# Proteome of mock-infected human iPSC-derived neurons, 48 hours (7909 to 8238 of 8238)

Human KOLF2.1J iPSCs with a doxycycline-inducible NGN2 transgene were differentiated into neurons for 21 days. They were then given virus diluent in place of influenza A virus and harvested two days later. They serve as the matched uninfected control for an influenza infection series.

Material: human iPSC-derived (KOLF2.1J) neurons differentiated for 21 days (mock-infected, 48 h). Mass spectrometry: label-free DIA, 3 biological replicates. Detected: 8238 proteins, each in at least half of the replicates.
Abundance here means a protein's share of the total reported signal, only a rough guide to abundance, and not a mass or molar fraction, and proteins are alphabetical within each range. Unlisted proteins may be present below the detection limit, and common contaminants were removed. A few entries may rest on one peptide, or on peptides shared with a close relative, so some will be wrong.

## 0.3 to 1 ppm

| gene name | accession |
| --- | --- |
| ABHD2 | P08910 |
| ACD | Q96AP0 |
| ADA | P00813 |
| ADAT3 | Q96EY9 |
| AGGF1 | Q8N302 |
| AHI1 | Q8N157 |
| AMER1 | Q5JTC6 |
| AMOTL1 | Q8IY63 |
| ANKRD54 | Q6NXT1 |
| ANXA4 | P09525 |
| ARHGEF25 | Q86VW2 |
| ATG4C | Q96DT6 |
| ATMIN | O43313 |
| ATXN1L | P0C7T5 |
| ATXN7L2 | Q5T6C5 |
| ATXN7L3 | Q14CW9 |
| AXIN1 | O15169 |
| B3GALT2 | O43825 |
| B4GALT3 | O60512 |
| B4GALT5 | O43286 |
| BCL2 | P10415 |
| BEND7 | Q8N7W2 |
| BLOC1S3 | Q6QNY0 |
| BOLA1 | Q9Y3E2 |
| C16orf87 | Q6PH81 |
| C1GALT1 | Q9NS00 |
| C1orf52 | Q8N6N3 |
| C1QL4 | Q86Z23 |
| CACNA1D/CACNA1F/CACNA1S/… | Q01668 |
| CCDC91 | Q7Z6B0 |
| CDK18 | Q07002 |
| CDK5R1 | Q15078 |
| CDK5RAP2 | Q96SN8 |
| CDKN2AIPNL | Q96HQ2 |
| CEP68 | Q76N32 |
| CEP85L | Q5SZL2 |
| CERS5 | Q8N5B7 |
| CFLAR | O15519 |
| CHCHD5 | Q9BSY4 |
| CLMN | Q96JQ2 |
| CNTROB | Q8N137 |
| COX7B | P24311 |
| CP | P00450 |
| CRCP | O75575 |
| CSGALNACT2 | Q8N6G5 |
| CSMD1 | Q96PZ7 |
| CSPG5 | O95196 |
| CSRNP2 | Q9H175 |
| CSRNP3 | Q8WYN3 |
| CXXC4 | Q9H2H0 |
| DALRD3 | Q5D0E6 |
| DCBLD1 | Q8N8Z6 |
| DDX59 | Q5T1V6 |
| DEPTOR | Q8TB45 |
| DGKH | Q86XP1 |
| DLL1 | O00548 |
| DMAC1 | Q96GE9 |
| DNAJC18 | Q9H819 |
| E2F3 | O00716 |
| E2F4 | Q16254 |
| ELF2 | Q15723 |
| ERICH1 | Q86X53 |
| ESRRA | P11474 |
| FAHD2B | Q6P2I3 |
| FAM156A | Q8NDB6 |
| FAM204A | Q9H8W3 |
| FAM222B | Q8WU58 |
| FANCA | O15360 |
| FBH1 | Q8NFZ0 |
| FBXL14 | Q8N1E6 |
| FBXL3 | Q9UKT7 |
| FGD6 | Q6ZV73 |
| FOXJ3 | Q9UPW0 |
| FOXP1 | Q9H334 |
| FRS2/FRS3 | Q8WU20 |
| GJA1 | P17302 |
| GLYCTK | Q8IVS8 |
| GNG7 | O60262 |
| GPBP1 | Q86WP2 |
| GPR50 | Q13585 |
| GRIK4 | Q16099 |
| GRIK5 | Q16478 |
| GRIN2D | O15399 |
| GSTM4 | Q03013 |
| GTF3A | Q92664 |
| HAPSTR1 | Q14CZ0 |
| HAUS4 | Q9H6D7 |
| HAUS8 | Q9BT25 |
| HCFC2 | Q9Y5Z7 |
| HPDL | Q96IR7 |
| HS6ST3 | Q8IZP7 |
| IBTK | Q9P2D0 |
| JRKL | Q9Y4A0 |
| KANSL1 | Q7Z3B3 |
| KCNH1 | O95259 |
| KIFC1 | Q9BW19 |
| KLHL17 | Q6TDP4 |
| KLHL35 | Q6PF15 |
| LGALS1 | P09382 |
| LIPG | Q9Y5X9 |
| LMO4 | P61968 |
| LRP3 | O75074 |
| LRRC58 | Q96CX6 |
| LRRC75A | Q8NAA5 |
| MAF1 | Q9H063 |
| MAP3K1 | Q13233 |
| MAP6D1 | Q9H9H5 |
| MAPKBP1 | O60336 |
| MAST4 | O15021 |
| MED31 | Q9Y3C7 |
| MEIS2 | O14770 |
| METRNL | Q641Q3 |
| MFAP2 | P55001 |
| MID2 | Q9UJV3 |
| MIGA1 | Q8NAN2 |
| MMD | Q15546 |
| MOB3C | Q70IA8 |
| MPPE1 | Q53F39 |
| MTRR | Q9UBK8 |
| MYL9 | P24844 |
| NIPA2 | Q8N8Q9 |
| NKAPD1 | Q6ZUT1 |
| NSRP1 | Q9H0G5 |
| NTAN1 | Q96AB6 |
| NUFIP1 | Q9UHK0 |
| ODC1 | P11926 |
| OGFOD2 | Q6N063 |
| OPLAH | O14841 |
| P3H4 | Q92791 |
| PEX7 | O00628 |
| PHACTR2 | O75167 |
| PHF20 | Q9BVI0 |
| PHF21B | Q96EK2 |
| PIBF1 | Q8WXW3 |
| PLD2 | O14939 |
| PLD5 | Q8N7P1 |
| PLEKHM3 | Q6ZWE6 |
| PLOD2 | O00469 |
| PLS1 | Q14651 |
| POLR3H | Q9Y535 |
| POM121 | Q96HA1 |
| PPM1K | Q8N3J5 |
| PRDM15 | P57071 |
| PRR14L | Q5THK1 |
| PTER | Q96BW5 |
| PTK2B | Q14289 |
| PTPN6 | P29350 |
| RANBP10 | Q6VN20 |
| RAPGEFL1 | Q9UHV5 |
| RARA | P10276 |
| RASGEF1B | Q0VAM2 |
| RASSF7 | Q02833 |
| RBL2 | Q08999 |
| RECK | O95980 |
| RELL1 | Q8IUW5 |
| RHBDD1 | Q8TEB9 |
| RHOBTB3 | O94955 |
| RMND5B | Q96G75 |
| RNF10 | Q8N5U6 |
| RNF112 | Q9ULX5 |
| RNF169 | Q8NCN4 |
| RNF4 | P78317 |
| RNPC3 | Q96LT9 |
| RRP36 | Q96EU6 |
| RSAD1 | Q9HA92 |
| RTEL1 | Q9NZ71 |
| RTTN | Q86VV8 |
| RXRG | P48443 |
| RYR2 | Q92736 |
| S100A6 | P06703 |
| SAMD10 | Q9BYL1 |
| SAYSD1 | Q9NPB0 |
| SCAF11 | Q99590 |
| SCARF2 | Q96GP6 |
| SELENOK | Q9Y6D0 |
| SENP5 | Q96HI0 |
| SETD1B | Q9UPS6 |
| SETD5 | Q9C0A6 |
| SGCD | Q92629 |
| SH2D5 | Q6ZV89 |
| SH3BP5 | O60239 |
| SHD | Q96IW2 |
| SLBP | Q14493 |
| SLC18B1 | Q6NT16 |
| SLC22A4 | Q9H015 |
| SLC25A38 | Q96DW6 |
| SLC35D2 | Q76EJ3 |
| SLC39A9 | Q9NUM3 |
| SLC41A2 | Q96JW4 |
| SLC7A8 | Q9UHI5 |
| SLX4 | Q8IY92 |
| SLX4IP | Q5VYV7 |
| SMAD5 | Q99717 |
| SMIM13 | P0DJ93 |
| SMIM8 | Q96KF7 |
| SNX32 | Q86XE0 |
| SNX33 | Q8WV41 |
| SPAG1 | Q07617 |
| SPC24 | Q8NBT2 |
| SPICE1 | Q8N0Z3 |
| SPNS2 | Q8IVW8 |
| SSR2 | P43308 |
| STAC | Q99469 |
| STARD4 | Q96DR4 |
| STK16 | O75716 |
| STN1 | Q9H668 |
| STRIP2 | Q9ULQ0 |
| STXBP2 | Q15833 |
| SUPT7L | O94864 |
| TCEAL6 | Q6IPX3 |
| TCEAL7 | Q9BRU2 |
| TENT2 | Q6PIY7 |
| TEPSIN | Q96N21 |
| THAP9 | Q9H5L6 |
| TLCD1 | Q96CP7 |
| TMEM237 | Q96Q45 |
| TNRC6A | Q8NDV7 |
| TOR1AIP2 | Q9H496 |
| TPCN1 | Q9ULQ1 |
| TRAF5 | O00463 |
| TRDMT1 | O14717 |
| TRIM41 | Q8WV44 |
| TRIM5 | Q9C035 |
| TRMT2B | Q96GJ1 |
| TSPAN2 | O60636 |
| TTC12 | Q9H892 |
| UBN1 | Q9NPG3 |
| UBXN8 | O00124 |
| UGGT2 | Q9NYU1 |
| ULK4 | Q96C45 |
| UNC5A | Q6ZN44 |
| UTS2B | Q765I0 |
| UVSSA | Q2YD98 |
| VAMP3 | Q15836 |
| WDR83 | Q9BRX9 |
| WSCD1 | Q658N2 |
| WTIP | A6NIX2 |
| ZBED4 | O75132 |
| ZBTB40 | Q9NUA8 |
| ZBTB45 | Q96K62 |
| ZC3H3 | Q8IXZ2 |
| ZCCHC14 | Q8WYQ9 |
| ZDHHC2 | Q9UIJ5 |
| ZDHHC8 | Q9ULC8 |
| ZFAND3 | Q9H8U3 |
| ZFHX3 | Q15911 |
| ZFP1/ZNF248/ZNF140 | Q6P2D0 |
| ZFP30 | Q9Y2G7 |
| ZFP82 | Q8N141 |
| ZNF106 | Q9H2Y7 |
| ZNF134 | P52741 |
| ZNF184 | Q99676 |
| ZNF197 | O14709 |
| ZNF205 | O95201 |
| ZNF234/ZNF225/ZNF226/… | Q14588 |
| ZNF260 | Q3ZCT1 |
| ZNF284/ZNF813/ZNF226/… | Q2VY69 |
| ZNF286A/ZNF286B | Q9HBT8 |
| ZNF33A | Q06730 |
| ZNF33B | Q06732 |
| ZNF347/ZNF160/ZNF766 | Q96SE7 |
| ZNF521 | Q96K83 |
| ZNF540 | Q8NDQ6 |
| ZNF570/ZNF571/ZNF620/… | Q96NI8 |
| ZNF589 | Q86UQ0 |
| ZNF595 | Q8IYB9 |
| ZNF616 | Q08AN1 |
| ZNF646 | O15015 |
| ZNF655 | Q8N720 |
| ZNF691 | Q5VV52 |
| ZNF696 | Q9H7X3 |
| ZNF704 | Q6ZNC4 |
| ZNF71 | Q9NQZ8 |
| ZNF711 | Q9Y462 |
| ZNF773/ZNF419 | Q6PK81 |
| ZNF776 | Q68DI1 |
| ZNF780A | O75290 |
| ZNF790 | Q6PG37 |
| ZNF827 | Q17R98 |
| ZNF93/ZNF253 | P35789 |
| ZSCAN21 | Q9Y5A6 |
| ZSCAN31/ZKSCAN3/ZNF311/… | Q96LW9 |
| ZSWIM3 | Q96MP5 |

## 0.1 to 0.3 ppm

| gene name | protein id |
| --- | --- |
| ADAT1 | Q9BUB4 |
| ARHGEF3 | Q9NR81 |
| BOLA3 | Q53S33 |
| CACNG7 | P62955 |
| CASP2 | P42575 |
| CASTOR1 | Q8WTX7 |
| CCDC137 | Q6PK04 |
| CDK20 | Q8IZL9 |
| CEP162 | Q5TB80 |
| CGREF1 | Q99674 |
| EIF4EBP2 | Q13542 |
| GINS3 | Q9BRX5 |
| ICE2 | Q659A1 |
| IDNK | Q5T6J7 |
| IKBKG | Q9Y6K9 |
| JAG1 | P78504 |
| LGI3 | Q8N145 |
| MAGEL2 | Q9UJ55 |
| MANBAL | Q9NQG1 |
| MAX | P61244 |
| MED29 | Q9NX70 |
| MEI4 | A8MW99 |
| NKD2 | Q969F2 |
| NSL1 | Q96IY1 |
| ORAI1 | Q96D31 |
| PRAG1 | Q86YV5 |
| PTPN4 | P29074 |
| SETDB2 | Q96T68 |
| SIX1 | Q15475 |
| SMURF2 | Q9HAU4 |
| SPRED1 | Q7Z699 |
| TAF10 | Q12962 |
| TMEM175 | Q9BSA9 |
| TRMT12 | Q53H54 |
| UQCC6 | Q69YU5 |
| VSTM2A | Q8TAG5 |
| ZBTB12 | Q9Y330 |
| ZBTB17 | Q13105 |
| ZMAT3 | Q9HA38 |
| ZNF324B | Q6AW86 |
| ZNF385D | Q9H6B1 |
| ZNF436 | Q9C0F3 |
| ZNF777 | Q9ULD5 |
| ZNF853 | P0CG23 |
| ZSCAN25 | Q6NSZ9 |
| ZXDC | Q2QGD7 |

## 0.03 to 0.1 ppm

| gene | accession |
| --- | --- |
| PTCHD1 | Q96NR3 |